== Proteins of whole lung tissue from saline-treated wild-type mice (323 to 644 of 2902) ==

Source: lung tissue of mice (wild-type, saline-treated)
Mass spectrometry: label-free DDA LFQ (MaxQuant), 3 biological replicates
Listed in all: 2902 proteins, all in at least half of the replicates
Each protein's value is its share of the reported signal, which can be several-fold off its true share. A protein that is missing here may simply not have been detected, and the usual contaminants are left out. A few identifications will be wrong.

Csrp1 (Cysteine and glycine-rich protein 1): 0.047%; Maoa (Amine oxidase [flavin-containing] A): 0.047%; Hsd17b4 (Peroxisomal multifunctional enzyme type 2): 0.047%; Mfap4 (Microfibril-associated glycoprotein 4): 0.047%; Prkar2a (cAMP-dependent protein kinase type II-alpha regulatory subunit): 0.046%; Rab5a (Ras-related protein Rab-5A): 0.046%; Tmed10 (Transmembrane emp24 domain-containing protein 10): 0.046%; Tmod3 (Tropomodulin-3): 0.046%; Mcam (Cell surface glycoprotein MUC18): 0.046%; Slco2a1 (Solute carrier organic anion transporter family member 2A1): 0.045%; Ap2a1 (AP-2 complex subunit alpha-1): 0.045%; Rps20 (Small ribosomal subunit protein uS10): 0.045%; Rpl21 (Large ribosomal subunit protein eL21): 0.045%; Sqor (Sulfide:quinone oxidoreductase, mitochondrial): 0.045%; Fgg (Fibrinogen gamma chain): 0.045%; Gna11 (Guanine nucleotide-binding protein subunit alpha-11): 0.044%; Rdx (Radixin): 0.044%; Tspoap1 (Peripheral-type benzodiazepine receptor-associated protein 1): 0.044%; Cgn (Cingulin): 0.044%; Acat1 (Acetyl-CoA acetyltransferase, mitochondrial): 0.044%; Pgrmc1 (Membrane-associated progesterone receptor component 1): 0.043%; Mtco2 (Cytochrome c oxidase subunit 2): 0.043%; Tmod1 (Tropomodulin-1): 0.043%; Rpl9 (Large ribosomal subunit protein uL6): 0.043%.
Rpl13a (Large ribosomal subunit protein uL13): 0.043%; Pon3 (Serum paraoxonase/lactonase 3): 0.043%; Col4a3 (Collagen alpha-3(IV) chain): 0.043%; Atp2a3 (Sarcoplasmic/endoplasmic reticulum calcium ATPase 3): 0.043%; Hnrnpk (Heterogeneous nuclear ribonucleoprotein K): 0.043%; Lcp1 (Plastin-2): 0.043%; Nid2 (Nidogen-2): 0.042%; Fhl1 (Four and a half LIM domains protein 1): 0.042%; Fabp5 (Fatty acid-binding protein 5): 0.042%; Mtch2 (Mitochondrial carrier homolog 2): 0.042%; Prelp (Prolargin): 0.042%; Sftpb (Pulmonary surfactant-associated protein B): 0.041%; Uqcrb (Cytochrome b-c1 complex subunit 7): 0.041%; Gnas (Guanine nucleotide-binding protein G(s) subunit alpha isoforms XLas): 0.041%; Rpl22 (Large ribosomal subunit protein eL22): 0.041%; Ptgis (Prostacyclin synthase): 0.041%; Cct8 (T-complex protein 1 subunit theta): 0.041%; Dstn (Destrin): 0.04%; Slc25a12 (Electrogenic aspartate/glutamate antiporter SLC25A12, mitochondrial): 0.04%; Capn2 (Calpain-2 catalytic subunit): 0.04%; Itga8 (Integrin alpha-8): 0.04%; Rpl5 (Large ribosomal subunit protein uL18): 0.04%; Nnt (NAD(P) transhydrogenase, mitochondrial): 0.04%; Ppp2r1a (Serine/threonine-protein phosphatase 2A 65 kDa regulatory subunit A alpha isoform): 0.039%.
Cisd1 (CDGSH iron-sulfur domain-containing protein 1): 0.039%; Cyc1 (Cytochrome c1, heme protein, mitochondrial): 0.039%; Hp1bp3 (Heterochromatin protein 1-binding protein 3): 0.039%; Ldha (L-lactate dehydrogenase A chain): 0.039%; Acadl (Long-chain specific acyl-CoA dehydrogenase, mitochondrial): 0.039%; Fmo5 (Flavin-containing monooxygenase 5): 0.039%; Rps5 (Small ribosomal subunit protein uS7): 0.038%; Sacm1l (Phosphatidylinositol-3-phosphatase SAC1): 0.038%; Rab1a (small monomeric GTPase): 0.038%; Pfn1 (Profilin-1): 0.038%; Hnrnpm (Heterogeneous nuclear ribonucleoprotein M): 0.038%; Pdia4 (Protein disulfide-isomerase A4): 0.038%; Lyn (Tyrosine-protein kinase Lyn): 0.037%; Rrbp1 (Ribosome-binding protein 1): 0.037%; Gimap4 (GTPase IMAP family member 4): 0.037%; Itgb6 (Integrin beta-6): 0.037%; Vamp3 (Vesicle-associated membrane protein 3): 0.037%; Hadhb (Trifunctional enzyme subunit beta, mitochondrial): 0.037%; Gdi2 (Rab GDP dissociation inhibitor beta): 0.037%; Gprc5a (Retinoic acid-induced protein 3): 0.036%; Pdcd6ip (Programmed cell death 6-interacting protein): 0.036%; B2m (Beta-2-microglobulin): 0.035%; Myl3 (Myosin light chain 3): 0.035%; Acadvl (Very long-chain specific acyl-CoA dehydrogenase, mitochondrial): 0.035%.
Acsl5 (Long-chain-fatty-acid--CoA ligase 5): 0.035%; Rala (Ras-related protein Ral-A): 0.035%; Rtn3 (Reticulon-3): 0.035%; Arhgap1 (Rho GTPase-activating protein 1): 0.034%; Ezr (Ezrin): 0.034%; Kras/Hras (GTPase KRas): 0.034%; Ganab (Neutral alpha-glucosidase AB): 0.034%; Aldoa (Fructose-bisphosphate aldolase A): 0.034%; Hyou1 (Hypoxia up-regulated protein 1): 0.034%; Cct2 (T-complex protein 1 subunit beta): 0.034%; Myl7 (Myosin regulatory light chain 2, atrial isoform): 0.034%; S100a10 (Protein S100-A10): 0.034%; Serpina3k (Serine protease inhibitor A3K): 0.033%; Flot1 (Flotillin-1): 0.033%; Tppp3 (Tubulin polymerization-promoting protein family member 3): 0.033%; Pabpc1 (Polyadenylate-binding protein 1): 0.033%; Hnrnpl (Heterogeneous nuclear ribonucleoprotein L): 0.033%; Ywhab (14-3-3 protein beta/alpha): 0.033%; Rps10 (Small ribosomal subunit protein eS10): 0.033%; Rps14 (Small ribosomal subunit protein uS11): 0.033%; Rpl10/Rpl10l (Large ribosomal subunit protein uL16): 0.033%; Scp2 (Sterol carrier protein 2): 0.033%; Rpsa (Small ribosomal subunit protein uS2): 0.033%; Rps17 (Small ribosomal subunit protein eS17): 0.032%.
Atp5mf (ATP synthase F(0) complex subunit f, mitochondrial): 0.032%; Flot2 (Flotillin-2): 0.032%; Col1a1 (Collagen alpha-1(I) chain): 0.032%; C3 (Complement C3): 0.032%; Hnrnpc (Heterogeneous nuclear ribonucleoproteins C1/C2): 0.032%; Aldh3b1 (Aldehyde dehydrogenase family 3 member B1): 0.032%; Nt5e (5'-nucleotidase): 0.032%; Lims1 (LIM and senescent cell antigen-like-containing domain protein): 0.032%; Eif3a (Eukaryotic translation initiation factor 3 subunit A): 0.032%; Rap1a (Ras-related protein Rap-1A): 0.032%; Mecp2 (Methyl-CpG-binding protein 2): 0.032%; Cct4 (T-complex protein 1 subunit delta): 0.031%; Sfpq (Splicing factor, proline- and glutamine-rich): 0.031%; Ppp1cb (Serine/threonine-protein phosphatase PP1-beta catalytic subunit): 0.031%; Fgb (Fibrinogen beta chain): 0.031%; Uggt1 (UDP-glucose:glycoprotein glucosyltransferase 1): 0.031%; Niban2 (Protein Niban 2): 0.031%; Pon1 (Serum paraoxonase/arylesterase 1): 0.031%; Cd34 (Hematopoietic progenitor cell antigen CD34): 0.031%; Cdc42 (Cell division control protein 42 homolog): 0.031%; Esam (Endothelial cell-selective adhesion molecule): 0.031%; Ptbp1 (Polypyrimidine tract-binding protein 1): 0.031%; Etfa (Electron transfer flavoprotein subunit alpha, mitochondrial): 0.03%; Prdx4 (Peroxiredoxin-4): 0.03%.
Rpl11 (Large ribosomal subunit protein uL5): 0.03%; Apmap (Adipocyte plasma membrane-associated protein): 0.03%; Adgrv1 (Adhesion G-protein coupled receptor V1): 0.03%; Rai14 (Ankycorbin): 0.03%; Ogn (Mimecan): 0.029%; Slc25a10 (Mitochondrial dicarboxylate carrier): 0.029%; Rhog (Rho-related GTP-binding protein RhoG): 0.029%; Cd9 (CD9 antigen): 0.029%; Snd1 (Staphylococcal nuclease domain-containing protein 1): 0.029%; Acaa1a/Acaa1b (3-ketoacyl-CoA thiolase A, peroxisomal): 0.029%; Pls3 (Plastin-3): 0.029%; Rps18 (Small ribosomal subunit protein uS13): 0.029%; Cox5a (Cytochrome c oxidase subunit 5A, mitochondrial): 0.029%; H2ac12/Hist1h2an/H2ac4/… (Histone H2A type 1-H): 0.029%; Hnrnph1 (Heterogeneous nuclear ribonucleoprotein H): 0.029%; Echs1 (Enoyl-CoA hydratase, mitochondrial): 0.029%; Uqcr10 (Cytochrome b-c1 complex subunit 9): 0.029%; Numa1 (Nuclear mitotic apparatus protein 1): 0.029%; Ap2a2 (AP-2 complex subunit alpha-2): 0.028%; Fga (Fibrinogen alpha chain): 0.028%; Dnm2 (Dynamin-2): 0.028%; Pcbp1 (Poly(rC)-binding protein 1): 0.028%; Pdhb (Pyruvate dehydrogenase E1 component subunit beta, mitochondrial): 0.028%; Rpl36 (Large ribosomal subunit protein eL36): 0.028%.
Rpl34 (Large ribosomal subunit protein eL34): 0.028%; Cand1 (Cullin-associated NEDD8-dissociated protein 1): 0.028%; Srsf1 (Serine/arginine-rich splicing factor 1): 0.028%; F11r (Junctional adhesion molecule A): 0.028%; Pc (Pyruvate carboxylase, mitochondrial): 0.028%; Gnaq (Guanine nucleotide-binding protein G(q) subunit alpha): 0.028%; Tmed7 (Transmembrane emp24 domain-containing protein 7): 0.028%; Nrp1 (Neuropilin-1): 0.027%; Dhx9 (ATP-dependent RNA helicase A): 0.027%; Sun2 (SUN domain-containing protein 2): 0.027%; Ndufs1 (NADH-ubiquinone oxidoreductase 75 kDa subunit, mitochondrial): 0.027%; Rpl18a (Large ribosomal subunit protein eL20): 0.027%; Hsd17b12 (Very-long-chain 3-oxoacyl-CoA reductase): 0.027%; Gbp7 (Guanylate-binding protein 7): 0.027%; Sntb2 (Beta-2-syntrophin): 0.027%; Cct7 (T-complex protein 1 subunit eta): 0.027%; Hpcal1 (Hippocalcin-like protein 1): 0.027%; Letm1 (Mitochondrial proton/calcium exchanger protein): 0.027%; Ndufa4 (Cytochrome c oxidase subunit NDUFA4): 0.027%; Fmo3 (Flavin-containing monooxygenase 3): 0.027%; Hspb1 (Heat shock protein beta-1): 0.027%; Gstp1/Gstp2 (Glutathione S-transferase P 1): 0.027%; Idh3a (Isocitrate dehydrogenase [NAD] subunit alpha, mitochondrial): 0.027%; Mvp (Major vault protein): 0.027%.
Lgals3 (Galectin-3): 0.027%; Atp5me (ATP synthase F(0) complex subunit e, mitochondrial): 0.027%; Myl9 (Myosin regulatory light polypeptide 9): 0.027%; Lman1 (Protein ERGIC-53): 0.026%; Tmem43 (Transmembrane protein 43): 0.026%; Tufm (Elongation factor Tu, mitochondrial): 0.026%; Clu (Clusterin): 0.026%; Ddx39b (Spliceosome RNA helicase Ddx39b): 0.026%; Cct3 (T-complex protein 1 subunit gamma): 0.026%; Ddx3x/D1Pas1 (ATP-dependent RNA helicase DDX3X): 0.026%; Sec22b (Vesicle-trafficking protein SEC22b): 0.026%; Rab5c (Ras-related protein Rab-5C): 0.026%; Tmed9 (Transmembrane emp24 domain-containing protein 9): 0.026%; Kank2 (KN motif and ankyrin repeat domain-containing protein 2): 0.026%; Cct5 (T-complex protein 1 subunit epsilon): 0.026%; Aldh6a1 (Methylmalonate-semialdehyde/malonate-semialdehyde dehydrogenase [acylating], mitochondrial): 0.026%; Rack1 (Small ribosomal subunit protein RACK1): 0.026%; Icam2 (Intercellular adhesion molecule 2): 0.025%; Copb2 (Coatomer subunit beta'): 0.025%; Etfdh (Electron transfer flavoprotein-ubiquinone oxidoreductase, mitochondrial): 0.025%; Tpm2 (Tropomyosin beta chain): 0.025%; Capns1 (Calpain small subunit 1): 0.025%; Tubb2a (Tubulin beta-2A chain): 0.025%; Ttn (Titin): 0.025%.
Mdh1 (Malate dehydrogenase, cytoplasmic): 0.025%; Sorbs3 (Vinexin): 0.025%; Cd93 (Complement component C1q receptor): 0.025%; Rpl15 (Large ribosomal subunit protein eL15): 0.025%; Arpc2 (Actin-related protein 2/3 complex subunit 2): 0.025%; Tcp1 (T-complex protein 1 subunit alpha): 0.025%; Atl3 (Atlastin-3): 0.025%; Fbl (rRNA 2'-O-methyltransferase fibrillarin): 0.025%; Bcap31 (B-cell receptor-associated protein 31): 0.025%; Gsta3 (Glutathione S-transferase A3): 0.025%; Rpl35a (Large ribosomal subunit protein eL33): 0.025%; Cyfip1 (Cytoplasmic FMR1-interacting protein 1): 0.025%; Pgk1 (Phosphoglycerate kinase 1): 0.025%; Myzap (Myocardial zonula adherens protein): 0.024%; Cpne1 (Copine-1): 0.024%; Wdr1 (WD repeat-containing protein 1): 0.024%; Cald1 (Caldesmon 1): 0.024%; Atp5pb (ATP synthase peripheral stalk subunit b, mitochondrial): 0.024%; Rplp1 (Large ribosomal subunit protein P1): 0.024%; Cemip2 (Cell surface hyaluronidase): 0.024%; Aqp5 (Aquaporin-5): 0.024%; Lpcat1 (Lysophosphatidylcholine acyltransferase 1): 0.024%; Erlin2 (Erlin-2): 0.024%; Atp8a1 (Phospholipid-transporting ATPase IA): 0.024%.
Actr3 (Actin-related protein 3): 0.024%; Cbr3 (Carbonyl reductase [NADPH] 3): 0.024%; Hk1 (Hexokinase-1): 0.024%; Rps12 (Small ribosomal subunit protein eS12): 0.024%; Ifitm3 (Interferon-induced transmembrane protein 3): 0.023%; Col12a1 (Collagen alpha-1(XII) chain): 0.023%; Rpl30 (Large ribosomal subunit protein eL30): 0.023%; Serpinb6 (Serpin B6): 0.023%; Macroh2a2 (Core histone macro-H2A.2): 0.023%; Cp (Ceruloplasmin): 0.023%; Gstm2 (Glutathione S-transferase Mu 2): 0.023%; Nsf (Vesicle-fusing ATPase): 0.023%; Rsu1 (Ras suppressor protein 1): 0.023%; Hip1 (Huntingtin-interacting protein 1): 0.023%; Rpl26 (Large ribosomal subunit protein uL24): 0.023%; Myo6 (Unconventional myosin-VI): 0.023%; Marcks (Myristoylated alanine-rich C-kinase substrate): 0.023%; Capza1 (F-actin-capping protein subunit alpha-1): 0.023%; Aifm1 (Apoptosis-inducing factor 1, mitochondrial): 0.023%; Cdh1 (Cadherin-1): 0.023%; Entpd1 (Ectonucleoside triphosphate diphosphohydrolase 1): 0.023%; Scarb2 (Lysosome membrane protein 2): 0.023%; Eef1g (Elongation factor 1-gamma): 0.023%; Lyz2 (Lysozyme C-2): 0.023%.
Rpl23 (Large ribosomal subunit protein uL14): 0.022%; Cpne3 (Copine-3): 0.022%; Etfb (Electron transfer flavoprotein subunit beta): 0.022%; Rps24 (Small ribosomal subunit protein eS24): 0.022%; Gcc2 (GRIP and coiled-coil domain-containing protein 2): 0.022%; Tapbp (Tapasin): 0.022%; Mme (Neprilysin): 0.022%; Gucy1b1 (Guanylate cyclase soluble subunit beta-1): 0.022%; Ptgs1 (Prostaglandin G/H synthase 1): 0.022%; Uqcrfs1 (Cytochrome b-c1 complex subunit Rieske, mitochondrial): 0.022%; Kpnb1 (Importin subunit beta-1): 0.022%; Map4 (Microtubule-associated protein 4): 0.022%; Samhd1 (Deoxynucleoside triphosphate triphosphohydrolase SAMHD1): 0.022%; Gpx3 (Glutathione peroxidase 3): 0.022%; Tpi1 (Triosephosphate isomerase): 0.022%; Uqcrq (Cytochrome b-c1 complex subunit 8): 0.022%; Lrrc59 (Leucine-rich repeat-containing protein 59): 0.022%; Lgals1 (Galectin-1): 0.022%; Cd81 (CD81 antigen): 0.022%; Rps7 (Small ribosomal subunit protein eS7): 0.022%; Cbx3 (Chromobox protein homolog 3): 0.022%; Hpgd (15-hydroxyprostaglandin dehydrogenase [NAD(+)]): 0.022%; Ywhaq (14-3-3 protein theta): 0.021%; Gna13 (Guanine nucleotide-binding protein subunit alpha-13): 0.021%.
Napa (Alpha-soluble NSF attachment protein): 0.021%; Pcyox1 (Prenylcysteine oxidase 1): 0.021%; Tagln (Transgelin): 0.021%; Decr1 (2,4-dienoyl-CoA reductase [(3E)-enoyl-CoA-producing], mitochondrial): 0.021%; Nptn (Neuroplastin): 0.021%; Cs (Citrate synthase, mitochondrial): 0.021%; Alyref/Alyref2 (THO complex subunit 4): 0.021%; Cnn2 (Calponin-2): 0.021%; Psme1 (Proteasome activator complex subunit 1): 0.021%; Tuba1b (Tubulin alpha-1B chain): 0.021%; Wars1 (Tryptophan--tRNA ligase, cytoplasmic): 0.021%; Npm1 (Nucleophosmin): 0.021%; Itga6 (Integrin alpha-6): 0.021%; Ptk7 (Inactive tyrosine-protein kinase 7): 0.02%; Lbr (Delta(14)-sterol reductase LBR): 0.02%; Cct6a (T-complex protein 1 subunit zeta): 0.02%; Cyp2s1 (Cytochrome P450 2S1): 0.02%; Prg2 (Bone marrow proteoglycan): 0.02%; Sftpc (Surfactant protein C): 0.02%; Itgb2 (Integrin beta-2): 0.02%; Stom (Stomatin): 0.02%; Stx7 (Syntaxin-7): 0.02%; Ap2m1 (AP-2 complex subunit mu): 0.02%; Gnao1 (Guanine nucleotide-binding protein G(o) subunit alpha): 0.02%.
Samm50 (Sorting and assembly machinery component 50 homolog): 0.02%; Cldn18 (Claudin-18): 0.02%; Oat (Ornithine aminotransferase, mitochondrial): 0.02%; S100a11 (Protein S100-A11): 0.02%; Copb1 (Coatomer subunit beta): 0.02%; Gpi (Glucose-6-phosphate isomerase): 0.02%; Rab18 (Ras-related protein Rab-18): 0.02%; Dctn1 (Dynactin subunit 1): 0.02%; Nceh1 (Neutral cholesterol ester hydrolase 1): 0.02%; Dag1 (Dystroglycan 1): 0.019%; Cox6c (Cytochrome c oxidase subunit 6C): 0.019%; Ptgfrn (Prostaglandin F2 receptor negative regulator): 0.019%; Abcd3 (ATP-binding cassette sub-family D member 3): 0.019%; Lman2 (Vesicular integral-membrane protein VIP36): 0.019%; Sdhb (Succinate dehydrogenase [ubiquinone] iron-sulfur subunit, mitochondrial): 0.019%; Tmcc2 (Transmembrane and coiled-coil domains protein 2): 0.019%; Rpl31 (Large ribosomal subunit protein eL31): 0.019%; Hspa4 (Heat shock 70 kDa protein 4): 0.019%; Atp1b3 (Sodium/potassium-transporting ATPase subunit beta-3): 0.019%; Eif2s3x (Eukaryotic translation initiation factor 2 subunit 3, X-linked): 0.019%; Txn (Thioredoxin): 0.019%; M6pr (Cation-dependent mannose-6-phosphate receptor): 0.019%; Ddah2 (Putative hydrolase DDAH2): 0.019%; Cd47 (Leukocyte surface antigen CD47): 0.019%.
Epb41l5 (Band 4.1-like protein 5): 0.019%; Dcn (Decorin): 0.019%; Hnrnpf (Heterogeneous nuclear ribonucleoprotein F): 0.018%; Dynll2 (Dynein light chain 2, cytoplasmic): 0.018%; Ssr4 (Translocon-associated protein subunit delta): 0.018%; Nit2 (Omega-amidase NIT2): 0.018%; Arpc4 (Actin-related protein 2/3 complex subunit 4): 0.018%; Stt3a (Dolichyl-diphosphooligosaccharide--protein glycosyltransferase subunit STT3A): 0.018%; Top2b (DNA topoisomerase 2-beta): 0.018%; Septin2 (Septin-2): 0.018%.